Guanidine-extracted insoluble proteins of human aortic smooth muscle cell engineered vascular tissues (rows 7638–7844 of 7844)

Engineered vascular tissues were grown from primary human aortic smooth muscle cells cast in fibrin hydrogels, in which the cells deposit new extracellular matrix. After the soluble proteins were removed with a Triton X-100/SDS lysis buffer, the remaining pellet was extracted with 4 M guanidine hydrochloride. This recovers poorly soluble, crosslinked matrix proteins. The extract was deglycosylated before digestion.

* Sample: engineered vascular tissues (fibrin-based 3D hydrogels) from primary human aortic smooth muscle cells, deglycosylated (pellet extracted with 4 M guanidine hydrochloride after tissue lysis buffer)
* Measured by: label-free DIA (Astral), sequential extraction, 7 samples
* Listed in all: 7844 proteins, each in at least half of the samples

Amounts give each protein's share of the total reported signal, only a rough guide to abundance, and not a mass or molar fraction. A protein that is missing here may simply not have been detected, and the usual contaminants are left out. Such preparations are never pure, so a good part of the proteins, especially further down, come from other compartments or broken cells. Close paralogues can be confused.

rank	symbol	name	share (ppm)	detected in
7638	MID1IP1	Mid1-interacting protein 1	0.91	4/7
7639	KIF2C	Kinesin-like protein KIF2C	0.91	4/7
7640	SDHAF2	Succinate dehydrogenase assembly factor 2, mitochondrial	0.91	4/7
7641	SYNE2	Nesprin-2	0.91	6/7
7642	NFATC2IP	NFATC2-interacting protein	0.91	5/7
7643	ANKRD54	Ankyrin repeat domain-containing protein 54	0.9	5/7
7644	MKI67	Proliferation marker protein Ki-67	0.9	4/7
7645	DIAPH3	Protein diaphanous homolog 3	0.9	4/7
7646	CCNDBP1	Cyclin-D1-binding protein 1	0.89	4/7
7647	SEZ6L2	Seizure 6-like protein 2	0.89	4/7
7648	MGARP	Protein MGARP	0.89	4/7
7649	ZNF277	Zinc finger protein 277	0.88	4/7
7650	AKAP1	A-kinase anchor protein 1, mitochondrial	0.88	4/7
7651	DGCR2	Integral membrane protein DGCR2/IDD	0.88	4/7
7652	C2orf69	Mitochondrial protein C2orf69	0.88	5/7
7653	C9orf72	Guanine nucleotide exchange factor C9orf72	0.88	5/7
7654	DXO	Decapping and exoribonuclease protein	0.88	4/7
7655	IFT20	Intraflagellar transport protein 20 homolog	0.88	6/7
7656	PUS10	tRNA pseudouridine synthase Pus10	0.87	4/7
7657	HDDC3	Guanosine-3',5'-bis(diphosphate) 3'-pyrophosphohydrolase MESH1	0.87	7/7
7658	FAM110B	Protein FAM110B	0.86	6/7
7659	TFDP2	Transcription factor Dp-2	0.86	7/7
7660	RNF146	E3 ubiquitin-protein ligase RNF146	0.86	6/7
7661	R3HDM1	R3H domain-containing protein 1	0.86	4/7
7662	RIOX2	Ribosomal oxygenase 2	0.85	6/7
7663	NPHP1	Nephrocystin-1	0.85	4/7
7664	CETP	Cholesteryl ester transfer protein	0.85	6/7
7665	CIP2A	Protein CIP2A	0.85	4/7
7666	PPP1R35	Protein phosphatase 1 regulatory subunit 35	0.85	4/7
7667	PDRG1	p53 and DNA damage-regulated protein 1	0.84	5/7
7668	LAMTOR5	Ragulator complex protein LAMTOR5	0.84	4/7
7669	HYPK	Huntingtin-interacting protein K	0.84	4/7
7670	ELK1	ETS domain-containing protein Elk-1	0.84	4/7
7671	NUF2	Kinetochore protein Nuf2	0.84	6/7
7672	BCAR3	Breast cancer anti-estrogen resistance protein 3	0.84	5/7
7673	PDE4A	3',5'-cyclic-AMP phosphodiesterase 4A	0.84	6/7
7674	SLC25A44	Solute carrier family 25 member 44	0.83	6/7
7675	ZNF160	Zinc finger protein 160	0.83	5/7
7676	BST1	ADP-ribosyl cyclase/cyclic ADP-ribose hydrolase 2	0.83	4/7
7677	PRICKLE3	Prickle planar cell polarity protein 3	0.82	6/7
7678	PPP2R1B	Serine/threonine-protein phosphatase 2A 65 kDa regulatory subunit A beta isoform	0.82	5/7
7679	CCDC8	Coiled-coil domain-containing protein 8	0.82	5/7
7680	GTF2H5	General transcription factor IIH subunit 5	0.82	5/7
7681	XPO6	Exportin-6	0.82	5/7
7682	ZNF780A	Zinc finger protein 780A	0.82	5/7
7683	TICAM1	TIR domain-containing adapter molecule 1	0.82	5/7
7684	SLC6A9	Sodium- and chloride-dependent glycine transporter 1	0.81	5/7
7685	ZNF652	Zinc finger protein 652	0.81	4/7
7686	NBL1	Neuroblastoma suppressor of tumorigenicity 1	0.81	4/7
7687	LIG1	DNA ligase 1	0.81	5/7
7688	SFT2D2	Vesicle transport protein SFT2B	0.81	5/7
7689	MNT	Max-binding protein MNT	0.8	5/7
7690	SNX25	Sorting nexin-25	0.8	5/7
7691	DOHH	Deoxyhypusine hydroxylase	0.8	5/7
7692	MED29	Mediator of RNA polymerase II transcription subunit 29	0.8	6/7
7693	SLC5A6	Sodium-dependent multivitamin transporter	0.8	5/7
7694	GBA2	Non-lysosomal glucosylceramidase	0.8	5/7
7695	DOT1L	Histone-lysine N-methyltransferase, H3 lysine-79 specific	0.79	4/7
7696	ECM2	Extracellular matrix protein 2	0.79	5/7
7697	FOXC2	Forkhead box protein C2	0.79	5/7
7698	PXMP2	Peroxisomal membrane protein 2	0.78	5/7
7699	PTHLH	Parathyroid hormone-related protein	0.78	4/7
7700	LSM10	U7 snRNA-associated Sm-like protein LSm10	0.78	5/7
7701	CCDC43	Coiled-coil domain-containing protein 43	0.78	4/7
7702	RCHY1	RING finger and CHY zinc finger domain-containing protein 1	0.77	4/7
7703	MPP2	MAGUK p55 subfamily member 2	0.77	6/7
7704	ATF3	Cyclic AMP-dependent transcription factor ATF-3	0.77	5/7
7705	CRPPA	D-ribitol-5-phosphate cytidylyltransferase	0.77	6/7
7706	ERCC8	DNA excision repair protein ERCC-8	0.77	6/7
7707	KIF26B	Kinesin-like protein KIF26B	0.76	4/7
7708	RAD9A	Cell cycle checkpoint control protein RAD9A	0.76	7/7
7709	ZNF667	Zinc finger protein 667	0.76	5/7
7710	PDCD1LG2	Programmed cell death 1 ligand 2	0.76	5/7
7711	KIF4A	Chromosome-associated kinesin KIF4A	0.76	5/7
7712	MCL1	Induced myeloid leukemia cell differentiation protein Mcl-1	0.75	6/7
7713	PPP1R14A	Protein phosphatase 1 regulatory subunit 14A	0.75	4/7
7714	MLLT3	Protein AF-9	0.74	4/7
7715	ZFPM1	Zinc finger protein ZFPM1	0.74	5/7
7716	EBF1	Transcription factor COE1	0.74	5/7
7717	ZDHHC8	Palmitoyltransferase ZDHHC8	0.74	5/7
7718	ZFHX4	Zinc finger homeobox protein 4	0.73	5/7
7719	CDKN2B	Cyclin-dependent kinase 4 inhibitor B	0.73	4/7
7720	PLAGL1	Zinc finger protein PLAGL1	0.73	4/7
7721	CREB5	Cyclic AMP-responsive element-binding protein 5	0.73	5/7
7722	BAG4	BAG family molecular chaperone regulator 4	0.73	4/7
7723	RGS10	Regulator of G-protein signaling 10	0.72	4/7
7724	HSF1	Heat shock factor protein 1	0.72	5/7
7725	ARMCX4	Armadillo repeat-containing X-linked protein 4	0.72	6/7
7726	LIPT1	Lipoyl amidotransferase LIPT1, mitochondrial	0.72	5/7
7727	NARF	Nuclear prelamin A recognition factor	0.71	4/7
7728	ZNF267	Zinc finger protein 267	0.71	4/7
7729	EFNB1	Ephrin-B1	0.71	4/7
7730	DTX2	Probable E3 ubiquitin-protein ligase DTX2	0.71	5/7
7731	EGR1	Early growth response protein 1	0.71	5/7
7732	PDCD2	Programmed cell death protein 2	0.7	4/7
7733	TMEM175	Endosomal/lysosomal proton channel TMEM175	0.7	5/7
7734	CMC4	Cx9C motif-containing protein 4	0.7	5/7
7735	GANC	Neutral alpha-glucosidase C	0.7	6/7
7736	ITPKA	Inositol-trisphosphate 3-kinase A	0.7	4/7
7737	SREBF1	Sterol regulatory element-binding protein 1	0.69	5/7
7738	SLC16A6	Monocarboxylate transporter 7	0.69	4/7
7739	DNAAF9	Dynein axonemal assembly factor 9	0.69	4/7
7740	PEAR1	Platelet endothelial aggregation receptor 1	0.69	5/7
7741	PRPF18	Pre-mRNA-splicing factor 18	0.69	4/7
7742	FBXL2	F-box/LRR-repeat protein 2	0.68	4/7
7743	USP53	Ubiquitin carboxyl-terminal hydrolase 53	0.68	4/7
7744	ABCA3	Phospholipid-transporting ATPase ABCA3	0.68	4/7
7745	TMEM44	Transmembrane protein 44	0.68	5/7
7746	ATP6V1G2	V-type proton ATPase subunit G 2	0.68	5/7
7747	BAIAP2L1	BAR/IMD domain-containing adapter protein 2-like 1	0.68	5/7
7748	IRAK2	Interleukin-1 receptor-associated kinase-like 2	0.67	5/7
7749	SYTL3	Synaptotagmin-like protein 3	0.67	4/7
7750	GNB5	Guanine nucleotide-binding protein subunit beta-5	0.67	4/7
7751	BCL2L12	Bcl-2-like protein 12	0.67	4/7
7752	HMGN2	Non-histone chromosomal protein HMG-17	0.66	7/7
7753	CEP128	Centrosomal protein of 128 kDa	0.66	5/7
7754	SMOX	Spermine oxidase	0.66	5/7
7755	TEPSIN	AP-4 complex accessory subunit Tepsin	0.66	4/7
7756	DCLK2	Serine/threonine-protein kinase DCLK2	0.65	4/7
7757	KLHL5	Kelch-like protein 5	0.65	4/7
7758	MLLT10	Protein AF-10	0.65	5/7
7759	NDST2	Bifunctional heparan sulfate N-deacetylase/N-sulfotransferase 2	0.64	4/7
7760	STYX	Serine/threonine/tyrosine-interacting protein	0.64	5/7
7761	N4BP2	NEDD4-binding protein 2	0.63	4/7
7762	ITPKB	Inositol-trisphosphate 3-kinase B	0.63	5/7
7763	FOXO1	Forkhead box protein O1	0.63	4/7
7764	PIAS4	E3 SUMO-protein ligase PIAS4	0.63	4/7
7765	MAGI3	Membrane-associated guanylate kinase, WW and PDZ domain-containing protein 3	0.62	5/7
7766	RFX5	DNA-binding protein RFX5	0.62	5/7
7767	TMEM50B	Transmembrane protein 50B	0.62	4/7
7768	GPT2	Alanine aminotransferase 2	0.62	4/7
7769	BAD	Bcl2-associated agonist of cell death	0.62	4/7
7770	ERCC6L	DNA excision repair protein ERCC-6-like	0.62	4/7
7771	POMT2	Protein O-mannosyl-transferase 2	0.61	5/7
7772	ACAP3	Arf-GAP with coiled-coil, ANK repeat and PH domain-containing protein 3	0.61	5/7
7773	PTOV1	Prostate tumor-overexpressed gene 1 protein homolog	0.61	6/7
7774	SATB2	DNA-binding protein SATB2	0.6	4/7
7775	CMIP	C-Maf-inducing protein	0.6	5/7
7776	CKMT2	Creatine kinase S-type, mitochondrial	0.6	4/7
7777	CACUL1	CDK2-associated and cullin domain-containing protein 1	0.6	4/7
7778	SLC46A1	Proton-coupled folate transporter	0.6	4/7
7779	PLCD4	1-phosphatidylinositol 4,5-bisphosphate phosphodiesterase delta-4	0.59	4/7
7780	ELF1	ETS-related transcription factor Elf-1	0.59	5/7
7781	ZNF35	Zinc finger protein 35	0.59	4/7
7782	FADD	FAS-associated death domain protein	0.58	4/7
7783	DLGAP5	Disks large-associated protein 5	0.58	4/7
7784	ZNF830	Zinc finger protein 830	0.58	4/7
7785	TRIM44	Tripartite motif-containing protein 44	0.58	4/7
7786	FBXL3	F-box/LRR-repeat protein 3	0.58	4/7
7787	PCSK1	Neuroendocrine convertase 1	0.58	4/7
7788	RNF135	E3 ubiquitin-protein ligase RNF135	0.57	4/7
7789	TSPAN4	Tetraspanin-4	0.57	4/7
7790	SMAD6	Mothers against decapentaplegic homolog 6	0.57	4/7
7791	CHCHD5	Coiled-coil-helix-coiled-coil-helix domain-containing protein 5	0.57	4/7
7792	SNAPC1	snRNA-activating protein complex subunit 1	0.56	4/7
7793	CEP85	Centrosomal protein of 85 kDa	0.56	6/7
7794	GMIP	GEM-interacting protein	0.56	5/7
7795	TUB	Tubby protein homolog	0.56	4/7
7796	AHI1	Jouberin	0.55	5/7
7797	FEM1B	Protein fem-1 homolog B	0.55	5/7
7798	FBXL17	F-box/LRR-repeat protein 17	0.54	6/7
7799	ZBED1	E3 SUMO-protein ligase ZBED1	0.54	5/7
7800	PLEKHO1	Pleckstrin homology domain-containing family O member 1	0.53	5/7
7801	CTSH	Pro-cathepsin H	0.53	4/7
7802	NXN	Nucleoredoxin	0.53	4/7
7803	SHROOM1	Protein Shroom1	0.52	4/7
7804	AFMID	Kynurenine formamidase	0.52	4/7
7805	DMPK	Myotonin-protein kinase	0.52	4/7
7806	ENPEP	Glutamyl aminopeptidase	0.51	4/7
7807	KIF22	Kinesin-like protein KIF22	0.5	4/7
7808	DIXDC1	Dixin	0.5	4/7
7809	LRP11	Low-density lipoprotein receptor-related protein 11	0.49	5/7
7810	CHFR	E3 ubiquitin-protein ligase CHFR	0.48	5/7
7811	SARAF	Store-operated calcium entry-associated regulatory factor	0.47	5/7
7812	IRF2	Interferon regulatory factor 2	0.46	4/7
7813	NCBP2AS2	Protein NCBP2AS2	0.46	4/7
7814	TWSG1	Twisted gastrulation protein homolog 1	0.45	4/7
7815	ZSCAN26	Zinc finger and SCAN domain-containing protein 26	0.45	4/7
7816	PNRC1	Proline-rich nuclear receptor coactivator 1	0.44	4/7
7817	IFI27L2	Interferon alpha-inducible protein 27-like protein 2	0.44	5/7
7818	ZNF654	Zinc finger protein 654	0.43	4/7
7819	MKKS	Alternative protein MKKS	0.43	4/7
7820	MZT1	Mitotic-spindle organizing protein 1	0.42	4/7
7821	SLC23A2	Solute carrier family 23 member 2	0.41	4/7
7822	SCMH1	Polycomb protein SCMH1	0.41	5/7
7823	TMT1B	Thiol S-methyltransferase TMT1B	0.4	5/7
7824	JMJD7	Bifunctional peptidase and (3S)-lysyl hydroxylase JMJD7	0.39	4/7
7825	KRCC1	Lysine-rich coiled-coil protein 1	0.39	4/7
7826	ANKS6	Ankyrin repeat and SAM domain-containing protein 6	0.38	5/7
7827	RNF5	E3 ubiquitin-protein ligase RNF5	0.35	4/7
7828	INSR	Insulin receptor	0.35	5/7
7829	NINJ1	Ninjurin-1	0.34	4/7
7830	TBC1D22B	TBC1 domain family member 22B	0.33	4/7
7831	PTPRE	Receptor-type tyrosine-protein phosphatase epsilon	0.32	5/7
7832	TXN2	Thioredoxin, mitochondrial	0.32	4/7
7833	SH3BP5L	SH3 domain-binding protein 5-like	0.3	4/7
7834	MED28	Mediator of RNA polymerase II transcription subunit 28	0.3	4/7
7835	ZNF260	Zinc finger protein 260	0.29	4/7
7836	FBXO6	F-box only protein 6	0.29	4/7
7837	PLEKHH2	Pleckstrin homology domain-containing family H member 2	0.24	4/7
7838	MANBAL	Protein MANBAL	0.24	5/7
7839	HMGN3	High mobility group nucleosome-binding domain-containing protein 3	0.24	4/7
7840	NAPB	Beta-soluble NSF attachment protein	0.22	4/7
7841	PRXL2C	Peroxiredoxin-like 2C	0.2	4/7
7842	CA2	Carbonic anhydrase 2	0.18	4/7
7843	NEU2	Sialidase-2	0.16	4/7
7844	CNTLN	Centlein	0.14	4/7